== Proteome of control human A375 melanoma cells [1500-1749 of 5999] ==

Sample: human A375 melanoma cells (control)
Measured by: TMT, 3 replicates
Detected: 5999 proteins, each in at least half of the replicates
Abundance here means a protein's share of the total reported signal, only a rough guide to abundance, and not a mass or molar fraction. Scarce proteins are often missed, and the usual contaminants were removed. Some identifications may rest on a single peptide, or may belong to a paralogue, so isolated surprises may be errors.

1500. Cathepsin B (CTSB) | 0.018%
1501. Activating signal cointegrator 1 complex subunit 3 (ASCC3) | 0.018%
1502. Terpene cyclase/mutase family member (A0A384MTQ5) | 0.018%
1503. DTGCU2 (DTGCU2) | 0.018%
1504. Synaptosomal-associated protein (SNAP23) | 0.018%
1505. OTU domain-containing protein 4 (OTUD4) | 0.018%
1506. Small nuclear ribonucleoprotein E (SNRPE) | 0.018%
1507. Melanoma-associated antigen D2 (MAGED2) | 0.018%
1508. THO complex subunit 3 (THOC3) | 0.018%
1509. DnaJ homolog subfamily C member 10 (DNAJC10) | 0.018%
1510. Crk-like protein (CRKL) | 0.018%
1511. Putative RNA-binding protein Luc7-like 2 (LUC7L2) | 0.018%
1512. Branched-chain-amino-acid aminotransferase (BCAT1) | 0.018%
1513. UBE2C protein (UBE2C) | 0.018%
1514. Coronin (CORO1B) | 0.018%
1515. Ribosome biogenesis protein WDR12 (WDR12) | 0.018%
1516. Crn-related protein kim1 (Q71SV8) | 0.018%
1517. ADP-ribosylation factor GTPase-activating protein 1 (ARFGAP1) | 0.018%
1518. Nucleolar protein 11 (NOL11) | 0.018%
1519. Exportin-7 (XPO7) | 0.018%
1520. Nicastrin (NCSTN) | 0.018%
1521. Translation initiation factor eIF2B subunit gamma (EIF2B3) | 0.018%
1522. ATPase family AAA domain-containing protein 3B (ATAD3B) | 0.018%
1523. Developmentally-regulated GTP-binding protein 2 (DRG2) | 0.018%
1524. Rap1 GTPase-GDP dissociation stimulator 1 (RAP1GDS1) | 0.018%
1525. Neutral cholesterol ester hydrolase 1 (NCEH1) | 0.018%
1526. Nucleolar protein 10 (NOL10) | 0.018%
1527. ADP-ribosylation factor 6 (ARF6) | 0.018%
1528. Nucleolar complex protein 4 homolog (NOC4L) | 0.018%
1529. Adenylate kinase isoenzyme 1 (AK1) | 0.018%
1530. Acyl-CoA-binding domain-containing protein 5 (ACBD5) | 0.018%
1531. Small ribosomal subunit protein uS9m (MRPS9) | 0.018%
1532. Bromodomain adjacent to zinc finger domain protein 1A (BAZ1A) | 0.018%
1533. Trinucleotide repeat containing 5, isoform CRA_c (TNRC5) | 0.018%
1534. Y-box-binding protein 1 (YBX1) | 0.018%
1535. Phosphomannomutase 2 (PMM2) | 0.018%
1536. Ras-related protein Rab-8A (RAB8A) | 0.018%
1537. General transcription factor 3C polypeptide 4 (GTF3C4) | 0.018%
1538. GRIP and coiled-coil domain-containing protein 2 (GCC2) | 0.018%
1539. Acyl-Coenzyme A binding domain containing 3, isoform CRA_a (ACBD3) | 0.018%
1540. Heme oxygenase (HMOX2) | 0.018%
1541. 2',5'-phosphodiesterase 12 (PDE12) | 0.018%
1542. Probable C-mannosyltransferase DPY19L1 (DPY19L1) | 0.018%
1543. Flotillin (Q53HQ0) | 0.017%
1544. ATP synthase-coupling factor 6, mitochondrial (ATP5J) | 0.017%
1545. ATP synthase F(1) complex subunit delta, mitochondrial (ATP5F1D) | 0.017%
1546. U2 small nuclear ribonucleoprotein A' (SNRPA1) | 0.017%
1547. dTMP kinase (DTYMK) | 0.017%
1548. RNA helicase (DDX20) | 0.017%
1549. Adenylosuccinate lyase (ADSL) | 0.017%
1550. NADPH:adrenodoxin oxidoreductase, mitochondrial (FDXR) | 0.017%
1551. Heterogeneous nuclear ribonucleoprotein H2 (HNRNPH2) | 0.017%
1552. 60S ribosome subunit biogenesis protein NIP7 homolog (NIP7) | 0.017%
1553. SFRS protein kinase 2, isoform CRA_b (SRPK2) | 0.017%
1554. CDK-activating kinase assembly factor MAT1 (MNAT1) | 0.017%
1555. MAGEE1 protein (MAGEE1) | 0.017%
1556. Dedicator of cytokinesis protein 5 (DOCK5) | 0.017%
1557. Vasodilator-stimulated phosphoprotein isoform 2 (VASP) | 0.017%
1558. Nuclear transport factor 2 (NUTF2) | 0.017%
1559. F-box and leucine-rich repeat protein 11, isoform CRA_a (KDM2A) | 0.017%
1560. Histone H1.10 (H1-10) | 0.017%
1561. Centromere protein F (CENPF) | 0.017%
1562. 39S ribosomal protein L45, mitochondrial (MRPL45) | 0.017%
1563. Receptor protein-tyrosine kinase (Q2TTR7) | 0.017%
1564. Low density lipoprotein receptor (LDLR) | 0.017%
1565. Isocitrate dehydrogenase [NAD] subunit beta, mitochondrial (IDH3B) | 0.017%
1566. Geranylgeranyl transferase type-2 subunit alpha (RABGGTA) | 0.017%
1567. LIM and senescent cell antigen-like-containing domain protein 1 (LIMS1) | 0.017%
1568. Superoxide dismutase (SOD2) | 0.017%
1569. Molybdenum cofactor sulfurase (MOCOS) | 0.017%
1570. Disintegrin and metalloproteinase domain-containing protein 10 (ADAM10) | 0.017%
1571. Nucleoporin p54 (NUP54) | 0.017%
1572. Survival motor neuron protein (SMN1) | 0.017%
1573. Gamma-soluble NSF attachment protein (NAPG) | 0.017%
1574. tRNA (guanine(27)-N(2))-dimethyltransferase (TRMT1L) | 0.017%
1575. ATP-dependent RNA helicase DDX51 (DDX51) | 0.017%
1576. Acyl-CoA dehydrogenase short/branched chain isoform 1 (ACADSB) | 0.017%
1577. Ras-related protein Ral-A (RALA) | 0.017%
1578. Plasma membrane calcium-transporting ATPase 1 (ATP2B1) | 0.017%
1579. Saccharopine dehydrogenase-like oxidoreductase (SCCPDH) | 0.017%
1580. Vacuolar protein sorting-associated protein 28 homolog (VPS28) | 0.017%
1581. YLP motif-containing protein 1 (YLPM1) | 0.017%
1582. Large ribosomal subunit protein mL44 (MRPL44) | 0.017%
1583. Erbin (ERBIN) | 0.017%
1584. Glycogen [starch] synthase, muscle (GYS1) | 0.017%
1585. Bromodomain adjacent to zinc finger domain protein 2A (BAZ2A) | 0.017%
1586. Ribosomal protein L15 (RPL15) | 0.017%
1587. Kinesin-like protein (KIF2A) | 0.017%
1588. Holocytochrome c-type synthase (HCCS) | 0.017%
1589. PC1/MRPS28 fusion protein (A5Y5A3) | 0.017%
1590. Sulfhydryl oxidase 2 (QSOX2) | 0.017%
1591. Bifunctional coenzyme A synthase (COASY) | 0.017%
1592. Sec1 family domain-containing protein 1 (SCFD1) | 0.017%
1593. Lysosomal-associated membrane protein 1, isoform CRA_a (LAMP1) | 0.017%
1594. Large ribosomal subunit protein uL29m (MRPL47) | 0.017%
1595. La-related protein 7 (LARP7) | 0.017%
1596. Inner nuclear membrane protein Man1 (LEMD3) | 0.017%
1597. Prefoldin subunit 1 (PFDN1) | 0.017%
1598. Dynamin-2 (DNM2) | 0.017%
1599. Biliverdin reductase A (A0A140VJF4) | 0.017%
1600. LEM domain-containing protein 2 (LEMD2) | 0.017%
1601. Baculoviral IAP repeat-containing protein 6 (BIRC6) | 0.017%
1602. Serine/threonine-protein phosphatase 6 regulatory subunit 3 (PPP6R3) | 0.017%
1603. Dynein axonemal assembly factor 5 (DNAAF5) | 0.017%
1604. SWI/SNF-related matrix-associated actin-dependent regulator of chromatin subfamily A member 2 (SMARCA2) | 0.017%
1605. Protein CIP2A (CIP2A) | 0.017%
1606. Serine/arginine repetitive matrix 1 isoform 2 (SRRM1) | 0.017%
1607. U3 small nucleolar ribonucleoprotein protein IMP3 (IMP3) | 0.017%
1608. HCG28765, isoform CRA_b (hCG_28765) | 0.017%
1609. Ribosome biogenesis regulatory protein homolog (RRS1) | 0.017%
1610. Ankyrin repeat and LEM domain-containing protein 2 (ANKLE2) | 0.017%
1611. Tubulin-specific chaperone A (TBCA) | 0.017%
1612. ELKS/Rab6-interacting/CAST family member 1 (ERC1) | 0.017%
1613. Replication factor C (Activator 1) 3, 38kDa, isoform CRA_a (RFC3) | 0.017%
1614. DNA-directed RNA polymerase I subunit RPA49 (POLR1E) | 0.017%
1615. Protein SGT1 homolog (SUGT1) | 0.017%
1616. CWF19-like protein 1 (CWF19L1) | 0.017%
1617. Selenide, water dikinase 1 (SEPHS1) | 0.017%
1618. Nucleoside diphosphate kinase (NME1-NME2) | 0.017%
1619. IST1 homolog (IST1) | 0.017%
1620. Guanine nucleotide-binding protein G(I)/G(S)/G(T) subunit beta-2 (GNB2) | 0.017%
1621. Large ribosomal subunit protein bL12m (MRPL12) | 0.017%
1622. RAB2, member RAS oncogene family, isoform CRA_a (RAB2) | 0.017%
1623. Methionine aminopeptidase 1 (METAP1) | 0.017%
1624. 60S ribosomal protein L29 (RPL29) | 0.017%
1625. AP-2 complex subunit alpha-2 (AP2A2) | 0.017%
1626. 1-phosphatidylinositol 4,5-bisphosphate phosphodiesterase gamma-1 (PLCG1) | 0.017%
1627. ATP-dependent RNA helicase DDX50 (DDX50) | 0.017%
1628. Ubiquitin conjugation factor E4 A (UBE4A) | 0.017%
1629. Mitochondrial glutamate carrier 1 (SLC25A22) | 0.017%
1630. Oligoribonuclease, mitochondrial (REXO2) | 0.017%
1631. Protein FAM50A (FAM50A) | 0.017%
1632. Cytochrome c oxidase subunit 5A, mitochondrial (COX5A) | 0.017%
1633. Dual specificity protein phosphatase 12 (DUSP12) | 0.017%
1634. Protein S100-A3 (S100A3) | 0.016%
1635. Ribosome biogenesis protein NOP53 (GLTSCR2) | 0.016%
1636. Mitochondrial import inner membrane translocase subunit Tim13 (TIMM13) | 0.016%
1637. Glutathione peroxidase 1 (GPX1) | 0.016%
1638. Pleckstrin homology domain-containing family A member 5 (PLEKHA5) | 0.016%
1639. Phosphatidylinositol-3-phosphatase SAC1 (SACM1L) | 0.016%
1640. non-specific serine/threonine protein kinase (ROCK1) | 0.016%
1641. 28S ribosomal protein S22, mitochondrial (MRPS22) | 0.016%
1642. Serine/arginine-rich splicing factor 9 (SRSF9) | 0.016%
1643. Programmed cell death protein 4 (B4DKX4) | 0.016%
1644. Mitochondrial-processing peptidase subunit beta (B3KM34) | 0.016%
1645. DAZ associated protein 1 isoform 1 (DAZAP1) | 0.016%
1646. cDNA FLJ58271, highly similar to 6-phosphofructo-2-kinase/fructose-2,6-biphosphatase 4 (B7Z5C3) | 0.016%
1647. Oxysterol-binding protein-related protein 3 (OSBPL3) | 0.016%
1648. Long-chain fatty acid transport protein 4 (SLC27A4) | 0.016%
1649. Protein CDV3 homolog (CDV3) | 0.016%
1650. Succinate--CoA ligase [ADP/GDP-forming] subunit alpha, mitochondrial (SUCLG1) | 0.016%
1651. Basement membrane-specific heparan sulfate proteoglycan core protein (HSPG2) | 0.016%
1652. High mobility group protein HMGI-C (HMGA2) | 0.016%
1653. Protein FAM91A1 (FAM91A1) | 0.016%
1654. RNA-binding protein with serine-rich domain 1 (RNPS1) | 0.016%
1655. Dual specificity calcium/calmodulin-dependent 3',5'-cyclic nucleotide phosphodiesterase 1C (PDE1C) | 0.016%
1656. E3 ubiquitin-protein ligase CHIP (STUB1) | 0.016%
1657. Splicing factor 3B subunit 6 (SF3B6) | 0.016%
1658. Aldehyde dehydrogenase family 16 member A1 (ALDH16A1) | 0.016%
1659. DNA-directed RNA polymerases I, II, and III subunit RPABC3 (POLR2H) | 0.016%
1660. U3 small nucleolar RNA-associated protein 18 homolog (UTP18) | 0.016%
1661. MARCKS protein (MARCKS) | 0.016%
1662. Pyridoxal kinase (PDXK) | 0.016%
1663. Eukaryotic translation initiation factor 3 subunit K (EIF3K) | 0.016%
1664. eIF-2-alpha kinase GCN2 (EIF2AK4) | 0.016%
1665. GYG1 protein (GYG1) | 0.016%
1666. Protein kinase C and casein kinase substrate in neurons protein 2 (PACSIN2) | 0.016%
1667. Phosphoacetylglucosamine mutase (PGM3) | 0.016%
1668. Casein kinase I isoform alpha (CSNK1A1) | 0.016%
1669. Glia maturation factor beta (GMFB) | 0.016%
1670. N-acyl-aliphatic-L-amino acid amidohydrolase (HEL-S-5) | 0.016%
1671. Transmembrane 9 superfamily member (A0A024QYS2) | 0.016%
1672. C-terminal-binding protein 1 (CTBP1) | 0.016%
1673. Replication termination factor 2 (B4DXL5) | 0.016%
1674. SF3A2 protein (SF3A2) | 0.016%
1675. Peptidyl-prolyl cis-trans isomerase E (A8KAM9) | 0.016%
1676. Prefoldin subunit 6 (PFDN6) | 0.016%
1677. RNA 3-terminal-phosphate cyclase (ATP) (A8K8K1) | 0.016%
1678. Transportin 2 (Importin 3, karyopherin beta 2b), isoform CRA_b (TNPO2) | 0.016%
1679. Mediator of DNA damage checkpoint protein 1 (A0A1U9XBE0) | 0.016%
1680. 40S ribosomal protein S28 (RPS28) | 0.016%
1681. Cyclin-dependent kinase 2 (CDK2) | 0.016%
1682. Neurochondrin (NCDN) | 0.016%
1683. Probable U3 small nucleolar RNA-associated protein 11 (UTP11) | 0.016%
1684. Lymphoid-specific helicase (HELLS) | 0.016%
1685. cDNA FLJ57525, highly similar to Cell division cycle protein 27 homolog (B4DL80) | 0.016%
1686. 7SK snRNA methylphosphate capping enzyme (MEPCE) | 0.016%
1687. Testis tissue sperm-binding protein Li 44a (WDR77) | 0.016%
1688. Prolyl 3-hydroxylase 3 (P3H3) | 0.016%
1689. Large proline-rich protein BAG6 (BAG6) | 0.016%
1690. Elongin-A (TCEB3) | 0.016%
1691. Chromosome 10 open reading frame 70, isoform CRA_b (C10orf70) | 0.016%
1692. Immunoglobulin-binding protein 1 (IGBP1) | 0.016%
1693. Ran-binding protein 3 (RANBP3) | 0.016%
1694. Aspartyl aminopeptidase (DNPEP) | 0.016%
1695. Protein canopy homolog 2 (CNPY2) | 0.016%
1696. Nuclear autoantigen Sp-100 (SP100) | 0.016%
1697. Sterile alpha motif domain-containing protein 9 (SAMD9) | 0.016%
1698. Ras-related protein Rab-34 (RAB34) | 0.016%
1699. cDNA, FLJ95005, highly similar to Homo sapiens kinesin family member 11 (KIF11), mRNA (B2RAM6) | 0.016%
1700. PCI domain-containing protein 2 (A8K097) | 0.016%
1701. Cell division cycle protein 23 homolog (CDC23) | 0.016%
1702. Gamma-tubulin complex component 3 (TUBGCP3) | 0.016%
1703. Protein HTATIP2 (HTATIP2) | 0.016%
1704. PHD finger-like domain-containing protein 5A (PHF5A) | 0.016%
1705. GDP-fucose protein O-fucosyltransferase 1 (POFUT1) | 0.016%
1706. Mitotic spindle assembly checkpoint protein MAD2A (MAD2L1) | 0.016%
1707. Dimethyladenosine transferase 2, mitochondrial (TFB2M) | 0.016%
1708. NEDD8-activating enzyme E1 regulatory subunit (NAE1) | 0.016%
1709. Cyclin-dependent kinase 6 (CDK6) | 0.016%
1710. Protein pelota homolog (hCG_2002731) | 0.016%
1711. Tubulin beta chain (A0A384NYT8) | 0.016%
1712. Aldo-keto reductase family 1 member A1 (AKR1A1) | 0.016%
1713. COP9 signalosome complex subunit 6 (COPS6) | 0.015%
1714. TBC1 domain family member 15 (TBC1D15) | 0.015%
1715. Calcyphosine, isoform CRA_a (CAPS) | 0.015%
1716. Guanine nucleotide-binding protein-like 1 (A0A1U9X7R2) | 0.015%
1717. DNA damage-binding protein 2 (DDB2) | 0.015%
1718. Lactoylglutathione lyase (GLO1) | 0.015%
1719. Protein PAT1 homolog 1 (PATL1) | 0.015%
1720. Transformer-2 protein homolog alpha (TRA2A) | 0.015%
1721. BRCA2 and CDKN1A-interacting protein (BCCIP) | 0.015%
1722. Family with sequence similarity 82, member C, isoform CRA_a (FAM82C) | 0.015%
1723. Xaa-Pro aminopeptidase 1 (XPNPEP1) | 0.015%
1724. Tetratricopeptide repeat protein 27 (B4DRC7) | 0.015%
1725. Mitochondrial Rho GTPase 2 (RHOT2) | 0.015%
1726. DNA polymerase delta subunit 3 (B7ZAQ5) | 0.015%
1727. RUS family member 1 (RUSF1) | 0.015%
1728. WD repeat-containing protein 26 (WDR26) | 0.015%
1729. Cytokine-like nuclear factor N-PAC (N-PAC) | 0.015%
1730. cDNA FLJ10273 fis, clone HEMBB1001137, highly similar to SEC23-interacting protein (B3KM47) | 0.015%
1731. Regulator of microtubule dynamics protein 1 (RMDN1) | 0.015%
1732. Calponin (CNN2) | 0.015%
1733. Vacuolar protein sorting-associated protein 33A (VPS33A) | 0.015%
1734. Sorting nexin-6 (SNX6) | 0.015%
1735. DNA-directed RNA polymerase subunit beta (DKFZp686D10173) | 0.015%
1736. Schlafen family member 5 (SLFN5) | 0.015%
1737. Exocyst complex component 1, isoform CRA_a (EXOC1) | 0.015%
1738. Isovaleryl-CoA dehydrogenase, mitochondrial (IVD) | 0.015%
1739. phosphoenolpyruvate carboxykinase (GTP) (PCK2) | 0.015%
1740. Epididymis luminal protein 117 (HEL117) | 0.015%
1741. Bcl-2-like protein 13 (BCL2L13) | 0.015%
1742. [histone H3]-trimethyl-L-lysine(4) demethylase (KDM5C) | 0.015%
1743. Epidermal growth factor receptor kinase substrate 8-like protein 2 (EPS8L2) | 0.015%
1744. Cadherin-2 (CDH2) | 0.015%
1745. NGFI-A-binding protein 2 (NAB2) | 0.015%
1746. Serine/threonine-protein phosphatase (PPP3CA) | 0.015%
1747. Large ribosomal subunit protein uL22m (MRPL22) | 0.015%
1748. cDNA FLJ55002, highly similar to Alpha-centractin (B4DM97) | 0.015%
1749. Sacsin (SACS) | 0.015%